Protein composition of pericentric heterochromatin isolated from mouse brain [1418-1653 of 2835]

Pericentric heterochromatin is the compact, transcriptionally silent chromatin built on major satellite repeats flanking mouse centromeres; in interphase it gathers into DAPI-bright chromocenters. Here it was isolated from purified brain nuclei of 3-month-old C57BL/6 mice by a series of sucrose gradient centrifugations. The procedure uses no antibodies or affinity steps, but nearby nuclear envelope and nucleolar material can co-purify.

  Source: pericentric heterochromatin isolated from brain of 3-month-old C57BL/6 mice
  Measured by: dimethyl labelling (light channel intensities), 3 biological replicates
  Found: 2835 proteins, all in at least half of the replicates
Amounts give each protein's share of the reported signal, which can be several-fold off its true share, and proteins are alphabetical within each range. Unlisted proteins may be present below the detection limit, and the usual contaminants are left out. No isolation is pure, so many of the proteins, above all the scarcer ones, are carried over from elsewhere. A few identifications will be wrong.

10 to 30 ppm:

| gene | protein name | annotated in |
| --- | --- | --- |
| Abcf1 | ATP-binding cassette sub-family F member 1 | cytoplasm and nucleus |
| Actn1 | Alpha-actinin-1 | cytoplasm and cytoskeleton |
| Actr6 | Actin-related protein 6 | cytoplasm and cytoskeleton |
| Add1 | Alpha-adducin | cytoplasm and cytoskeleton |
| Aldh3a2 | Aldehyde dehydrogenase family 3 member A2 | membrane and microsome membrane |
| Aldoa | Fructose-bisphosphate aldolase A | cytoplasm and myofibril |
| Anapc4 | Anaphase-promoting complex subunit 4 | nucleus |
| Ank3 | Ankyrin-3 | cytoplasm and cytoskeleton |
| Apex1 | DNA repair nuclease/redox regulator APEX1 | nucleus and nucleolus |
| Arl6ip6 | ADP-ribosylation factor-like protein 6-interacting protein 6 | nucleus |
| Armc8 | Armadillo repeat-containing protein 8 | nucleus and cytoplasm |
| Atad2b | ATPase family, AAA domain containing 2B |  |
| Atp1b1 | Sodium/potassium-transporting ATPase subunit beta-1 | cell membrane and apical cell membrane |
| Atp9a | Probable phospholipid-transporting ATPase IIA | early endosome membrane and recycling endosome membrane |
| Atxn2l | Ataxin-2-like protein | membrane and cytoplasm |
| Banp | Protein BANP | nucleus and cytoplasm |
| Bicral | BRD4-interacting chromatin-remodeling complex-associated protein-like |  |
| Brix1 | Ribosome biogenesis protein BRX1 homolog | nucleus and nucleolus |
| Brwd1 | Bromodomain and WD repeat-containing protein 1 | cytoplasm and nucleus |
| C1qbp | Complement component 1 Q subcomponent-binding protein, mitochondrial | mitochondrion and nucleus |
| Ccdc12 | Coiled-coil domain-containing protein 12 |  |
| Cct2 | T-complex protein 1 subunit beta | cytoplasm |
| Cct6a | T-complex protein 1 subunit zeta | cytoplasm |
| Cdc23 | Cell division cycle protein 23 homolog |  |
| Cdk13 | Cyclin-dependent kinase 13 | nucleus |
| Cdk5 | Cyclin-dependent kinase 5 | nucleus and cytoplasm |
| Cdk5rap3 | CDK5 regulatory subunit-associated protein 3 | endoplasmic reticulum and cytoplasm |
| Cdkn2aip | CDKN2A-interacting protein | nucleus and nucleoplasm |
| Cds2 | Phosphatidate cytidylyltransferase 2 | endoplasmic reticulum |
| Chmp4b | Charged multivesicular body protein 4b | cytoplasm and cytosol |
| Chn2 | Beta-chimaerin | membrane |
| Cnot10 | CCR4-NOT transcription complex subunit 10 | cytoplasm and nucleus |
| Cnot2 | CCR4-NOT transcription complex subunit 2 | cytoplasm and nucleus |
| Cnot9 | CCR4-NOT transcription complex subunit 9 | nucleus and cytoplasm |
| Cog4 | Conserved oligomeric Golgi complex subunit 4 | cytoplasm and cytosol |
| Coil | Coilin | nucleus and cajal body |
| Coro1c | Coronin-1C | cell membrane and cell projection |
| Cs | Citrate synthase, mitochondrial | mitochondrion |
| Ctbp1 | C-terminal-binding protein 1 | cytoplasm and nucleus |
| Ctnnb1 | Catenin beta-1 | cytoplasm and nucleus |
| Cwc27 | Spliceosome-associated protein CWC27 homolog | nucleus |
| Cwf19l2 | CWF19-like protein 2 |  |
| Cxxc1 | CXXC-type zinc finger protein 1 | nucleus |
| Cyth1/Cyth2/Cyth3 | Cytohesin-1 | cell membrane and cytoplasm |
| Dad1 | Dolichyl-diphosphooligosaccharide--protein glycosyltransferase subunit DAD1 | endoplasmic reticulum |
| Ddrgk1 | DDRGK domain-containing protein 1 | endoplasmic reticulum |
| Ddx18 | ATP-dependent RNA helicase DDX18 | nucleus and nucleolus |
| Dhx29 | ATP-dependent RNA helicase DHX29 | cytoplasm |
| Dhx35 | Probable ATP-dependent RNA helicase DHX35 |  |
| Dhx38 | Pre-mRNA-splicing factor ATP-dependent RNA helicase PRP16 |  |
| Dip2b | Disco-interacting protein 2 homolog B | cell projection and dendrite |
| Dlat | Dihydrolipoyllysine-residue acetyltransferase component of pyruvate dehydrogenase complex, mitochondrial | mitochondrion |
| Dmxl2 | DmX-like protein 2 | cytoplasmic vesicle and secretory vesicle |
| Dnajb14 | DnaJ homolog subfamily B member 14 | endoplasmic reticulum and nucleus |
| Dpf3 | Zinc finger protein DPF3 | nucleus |
| Dpy19l1 | Protein C-mannosyl-transferase DPY19L1 | endoplasmic reticulum |
| Drap1 | Dr1-associated corepressor | nucleus |
| Dsp | Desmoplakin | cell junction and desmosome |
| Edf1 | Endothelial differentiation-related factor 1 | cytoplasm and nucleus |
| Eed | Polycomb protein EED | nucleus and chromosome |
| Eef2 | Elongation factor 2 | cytoplasm and nucleus |
| Eif3a | Eukaryotic translation initiation factor 3 subunit A | cytoplasm and cytoskeleton |
| Eif3e | Eukaryotic translation initiation factor 3 subunit E | cytoplasm and nucleus |
| Eif3h | Eukaryotic translation initiation factor 3 subunit H | cytoplasm |
| Eif3l | Eukaryotic translation initiation factor 3 subunit L | cytoplasm |
| Eif4g1 | Eukaryotic translation initiation factor 4 gamma 1 | cytoplasm and nucleus |
| Eif4g2 | Eukaryotic translation initiation factor 4 gamma 2 |  |
| Elmo2 | Engulfment and cell motility protein 2 | cytoplasm and cytosol |
| Elp1 | Elongator complex protein 1 | cytoplasm and nucleus |
| Emc10 | ER membrane protein complex subunit 10 | secreted and endoplasmic reticulum |
| Emc4 | ER membrane protein complex subunit 4 | endoplasmic reticulum |
| Enc1 | Ectoderm-neural cortex protein 1 | nucleus and cytoplasm |
| Epb41l1 | Band 4.1-like protein 1 | cytoplasm and cytoskeleton |
| Ercc4 | DNA repair endonuclease XPF | nucleus and chromosome |
| Ess2 | Splicing factor ESS-2 homolog | nucleus |
| Etf1 | Eukaryotic peptide chain release factor subunit 1 | cytoplasm |
| Ezh1 | Histone-lysine N-methyltransferase EZH1 | nucleus |
| Fhip1a | FHF complex subunit HOOK-interacting protein 1A |  |
| Gabpa | GA-binding protein alpha chain | nucleus |
| Git1 | ARF GTPase-activating protein GIT1 | cytoplasm and presynapse |
| Glrx3 | Glutaredoxin-3 | cytoplasm and cytosol |
| Gmps | GMP synthase [glutamine-hydrolyzing] | cytoplasm and cytosol |
| Golga2 | Golgin subfamily A member 2 | Golgi and endoplasmic reticulum |
| Golga4 | Golgin subfamily A member 4 | cytoplasm and Golgi |
| Gon4l | GON-4-like protein | nucleus |
| Gramd1b | Protein Aster-B | endoplasmic reticulum and cell membrane |
| Grwd1 | Glutamate-rich WD repeat-containing protein 1 | nucleus and nucleolus |
| Gse1 | Genetic suppressor element 1 |  |
| Gtf2h3 | General transcription factor IIH subunit 3 | nucleus |
| Gtpbp1 | GTP-binding protein 1 | cytoplasm |
| Hapln1 | Hyaluronan and proteoglycan link protein 1 | secreted and extracellular space |
| Hectd4 | HECT domain E3 ubiquitin protein ligase 4 |  |
| Hexa | Beta-hexosaminidase subunit alpha | lysosome |
| Hmgb2 | High mobility group protein B2 | nucleus and chromosome |
| Hsd17b10 | 3-hydroxyacyl-CoA dehydrogenase type-2 |  |
| Hsd17b4 | Peroxisomal multifunctional enzyme type 2 | peroxisome |
| Impact | Protein IMPACT | cytoplasm |
| Jade2 | E3 ubiquitin-protein ligase Jade-2 |  |
| Jph4 | Junctophilin-4 | cell membrane and endoplasmic reticulum |
| Kat2a | Histone acetyltransferase KAT2A | nucleus and chromosome |
| Kat8 | Histone acetyltransferase KAT8 | nucleus and chromosome |
| Klc2 | Kinesin light chain 2 | cytoplasm and cytoskeleton |
| Krr1 | KRR1 small subunit processome component homolog | nucleus and nucleolus |
| Leng8 | Leukocyte receptor cluster member 8 homolog |  |
| Lin7a | Protein lin-7 homolog A | cell membrane and basolateral cell membrane |
| Lman2 | Vesicular integral-membrane protein VIP36 | Golgi |
| Lonrf2 | LON peptidase N-terminal domain and ring finger 2 |  |
| Lpcat4 | Lysophospholipid acyltransferase LPCAT4 | endoplasmic reticulum |
| Lpgat1 | Acyl-CoA:lysophosphatidylglycerol acyltransferase 1 | endoplasmic reticulum |
| Map4 | Microtubule-associated protein 4 | cytoplasm and cytoskeleton |
| Mau2 | MAU2 chromatid cohesion factor homolog | nucleus and nucleoplasm |
| Mbnl1 | Muscleblind like splicing regulator 1 |  |
| Mcrs1 | Microspherule protein 1 | nucleus and nucleolus |
| Med11 | Mediator of RNA polymerase II transcription subunit 11 | nucleus |
| Med12 | Mediator of RNA polymerase II transcription subunit 12 | nucleus |
| Med16 | Mediator of RNA polymerase II transcription subunit 16 | nucleus |
| Med25 | Mediator of RNA polymerase II transcription subunit 25 | nucleus |
| Med31 | Mediator of RNA polymerase II transcription subunit 31 | nucleus |
| Mepce | 7SK snRNA methylphosphate capping enzyme | nucleus |
| Mmgt1 | ER membrane protein complex subunit 5 | endoplasmic reticulum and Golgi |
| Mphosph8 | M-phase phosphoprotein 8 | nucleus and chromosome |
| Mrto4 | mRNA turnover protein 4 homolog | nucleus and nucleolus |
| Msl2 | E3 ubiquitin-protein ligase MSL2 | nucleus and chromosome |
| Mtch2 | Mitochondrial carrier homolog 2 | mitochondrion |
| Mypop | Myb-related transcription factor, partner of profilin | nucleus |
| Napg | Gamma-soluble NSF attachment protein | membrane and Golgi |
| Nckap1 | Nck-associated protein 1 | cell membrane and cell projection |
| Ndufa12 | NADH dehydrogenase [ubiquinone] 1 alpha subcomplex subunit 12 | mitochondrion |
| Ndufb3 | NADH dehydrogenase [ubiquinone] 1 beta subcomplex subunit 3 | mitochondrion |
| Ndufb9 | NADH dehydrogenase [ubiquinone] 1 beta subcomplex subunit 9 | mitochondrion |
| Nfic | Nuclear factor 1 C-type | nucleus |
| Nipsnap1 | Protein NipSnap homolog 1 | mitochondrion |
| Nkap | NF-kappa-B-activating protein | nucleus |
| Nmral1 | NmrA-like family domain-containing protein 1 | cytoplasm and perinuclear region |
| Nmt1 | Glycylpeptide N-tetradecanoyltransferase 1 | cytoplasm and cytosol |
| Nol6 | Nucleolar protein 6 | nucleus and nucleolus |
| Nr1d1 | Nuclear receptor subfamily 1 group D member 1 | nucleus and cytoplasm |
| Nrap | Nebulin-related-anchoring protein |  |
| Nxt1 | NTF2-related export protein 1 | nucleus and cytoplasm |
| Oga | Protein O-GlcNAcase | cytoplasm and nucleus |
| Pacs1 | Phosphofurin acidic cluster sorting protein 1 | Golgi |
| Pfn1 | Profilin-1 | cytoplasm and cytoskeleton |
| Phb2 | Prohibitin-2 | mitochondrion and cytoplasm |
| Phf1 | PHD finger protein 1 | nucleus and cytoplasm |
| Phf10 | PHD finger protein 10 | nucleus |
| Phf12 | PHD finger protein 12 | nucleus |
| Phf21a | PHD finger protein 21A | nucleus |
| Pias1 | E3 SUMO-protein ligase PIAS1 | nucleus and pml body |
| Pin1 | Peptidyl-prolyl cis-trans isomerase NIMA-interacting 1 | nucleus and cytoplasm |
| Porcn | Protein-serine O-palmitoleoyltransferase porcupine | endoplasmic reticulum |
| Ppwd1 | Peptidylprolyl isomerase domain and WD repeat-containing protein 1 | nucleus |
| Prcc | Papillary Renal Cell carcinoma (Translocation-associated) |  |
| Preb | Guanine nucleotide-exchange factor SEC12 | endoplasmic reticulum and nucleus |
| Prkacb | cAMP-dependent protein kinase catalytic subunit beta | cytoplasm and cell membrane |
| Prkar1b | cAMP-dependent protein kinase type I-beta regulatory subunit | cell membrane |
| Prpf39 | Pre-mRNA-processing factor 39 | nucleus |
| Ptdss1 | Phosphatidylserine synthase 1 | endoplasmic reticulum |
| Ptrh2 | Peptidyl-tRNA hydrolase 2, mitochondrial | mitochondrion |
| Qki | KH domain-containing RNA-binding protein QKI | cytoplasm and nucleus |
| Rab1a | Ras-related protein Rab-1A | Golgi and endoplasmic reticulum |
| Rab6b | Ras-related protein Rab-6B | Golgi and endoplasmic reticulum |
| Rabl3 | Rab-like protein 3 |  |
| Rasgrf1 | Ras-specific guanine nucleotide-releasing factor 1 |  |
| Rasgrf2 | Ras-specific guanine nucleotide-releasing factor 2 | cytoplasm and cell membrane |
| Rbm12b2 | RNA-binding protein 12B-B |  |
| Rbm4b | RNA-binding protein 4B | nucleus and nucleolus |
| Rere | Arginine-glutamic acid dipeptide repeats protein | nucleus and pml body |
| Rnf40 | E3 ubiquitin-protein ligase BRE1B | nucleus |
| Rpf2 | Ribosome production factor 2 homolog | nucleus and nucleolus |
| Rpp25l | Ribonuclease P protein subunit p25-like protein | nucleus |
| Rrp7a | Ribosomal RNA-processing protein 7 homolog A | nucleus and nucleolus |
| Satb1 | DNA-binding protein SATB1 | nucleus and pml body |
| Sccpdh | Saccharopine dehydrogenase-like oxidoreductase |  |
| Scmh1 | Polycomb protein SCMH1 | nucleus |
| Sdf2 | Stromal cell-derived factor 2 | secreted |
| Sec11c | Signal peptidase complex catalytic subunit SEC11C | endoplasmic reticulum |
| Sec61a2 | Protein transport protein Sec61 subunit alpha isoform 2 | endoplasmic reticulum |
| Sfswap | Splicing factor, suppressor of white-apricot homolog | nucleus |
| Sfxn3 | Sideroflexin-3 | mitochondrion |
| Slc12a5 | Solute carrier family 12 member 5 | cell membrane and cell projection |
| Slc25a11 | Mitochondrial 2-oxoglutarate/malate carrier protein | mitochondrion |
| Slc25a3 | Solute carrier family 25 member 3 | mitochondrion |
| Smn1 | Survival motor neuron protein | nucleus and gem |
| Sphkap | A-kinase anchor protein SPHKAP | cytoplasm |
| Sptbn2 | Spectrin beta chain |  |
| Srcin1 | SRC kinase signaling inhibitor 1 | cytoplasm and cytoskeleton |
| Srp9 | Signal recognition particle 9 kDa protein | cytoplasm |
| Ssbp2/Ssbp3 | Single-stranded DNA-binding protein 2 | nucleus |
| Ssr3 | Translocon-associated protein subunit gamma | endoplasmic reticulum |
| Strn | Striatin | cytoplasm and membrane |
| Stub1 | E3 ubiquitin-protein ligase CHIP | cytoplasm and nucleus |
| Supt20h | Transcription factor SPT20 homolog |  |
| Supt3 | SPT3, SAGA and STAGA complex component |  |
| Supt4h1b/Supt4h1a | Transcription elongation factor SPT4-B | nucleus |
| Supt7l | STAGA complex 65 subunit gamma | nucleus |
| Suz12 | Polycomb protein Suz12 | nucleus and chromosome |
| Syngap1 | Ras/Rap GTPase-activating protein SynGAP | membrane and synapse |
| Taf12 | Transcription initiation factor TFIID subunit 12 | nucleus |
| Tcp1 | T-complex protein 1 subunit alpha | cytoplasm and cytosol |
| Tfcp2 | Alpha-globin transcription factor CP2 | nucleus |
| Thra | Thyroid hormone receptor alpha | nucleus and cytoplasm |
| Tmem109 | Voltage-gated monoatomic cation channel TMEM109 | nucleus and endoplasmic reticulum |
| Tmem38a | Trimeric intracellular cation channel type A | sarcoplasmic reticulum membrane and nucleus |
| Tnik | Traf2 and NCK-interacting protein kinase | nucleus and cytoplasm |
| Tomm22 | Mitochondrial import receptor subunit TOM22 homolog | mitochondrion |
| Top3b | DNA topoisomerase 3-beta-1 |  |
| Trim24 | Transcription intermediary factor 1-alpha | nucleus and cytoplasm |
| Trmt112 | Multifunctional methyltransferase subunit TRM112-like protein | nucleus and nucleoplasm |
| Trps1 | Zinc finger transcription factor Trps1 | nucleus |
| Tsen34 | tRNA-splicing endonuclease subunit Sen34 | nucleus and nucleolus |
| Tshz3 | Teashirt homolog 3 | nucleus and cell projection |
| Tubb1 | Tubulin beta-1 chain | cytoplasm and cytoskeleton |
| Txnl4a | Thioredoxin-like protein 4A | nucleus |
| Ubqln1 | Ubiquilin-1 | nucleus and cytoplasm |
| Uchl1 | Ubiquitin carboxyl-terminal hydrolase isozyme L1 | cytoplasm and endoplasmic reticulum |
| Ugt8 | 2-hydroxyacylsphingosine 1-beta-galactosyltransferase | membrane and endoplasmic reticulum |
| Uqcrq | Cytochrome b-c1 complex subunit 8 | mitochondrion |
| Vps28 | Vacuolar protein sorting-associated protein 28 homolog | cell membrane and late endosome membrane |
| Vps4a | Vacuolar protein sorting-associated protein 4A | late endosome membrane and midbody |
| Vrk3 | Serine/threonine-protein kinase VRK3 | nucleus and cytoplasm |
| Wdr26 | WD repeat-containing protein 26 | cytoplasm and nucleus |
| Wtap | Pre-mRNA-splicing regulator WTAP | nucleus and nucleoplasm |
| Ybx1 | Y-box-binding protein 1 | cytoplasm and nucleus |
| Yeats2 | YEATS domain-containing protein 2 | nucleus |
| Ythdf2 | YTH domain-containing family protein 2 | cytoplasm and cytosol |
| Zbtb38 | Zinc finger and BTB domain-containing protein 38 |  |
| Zc3h13 | Zinc finger CCCH domain-containing protein 13 | nucleus and nucleoplasm |
| Zcrb1 | Zinc finger CCHC-type and RNA-binding motif-containing protein 1 | nucleus and nucleoplasm |
| Zfp512b | Zinc finger protein 512B |  |
| Zfp644 | Zinc finger protein 644 |  |
| Zfp91 | E3 ubiquitin-protein ligase ZFP91 | nucleus |
| Zkscan1 | Zinc finger protein with KRAB and SCAN domains 1 | nucleus |
| Znf131 | Zinc finger protein 131 | nucleus |
| Znf385b | Zinc finger protein 385B | nucleus |
| Znf592 | Zinc finger protein 592 | nucleus |
| Znf800 | Zinc finger protein 800 | nucleus |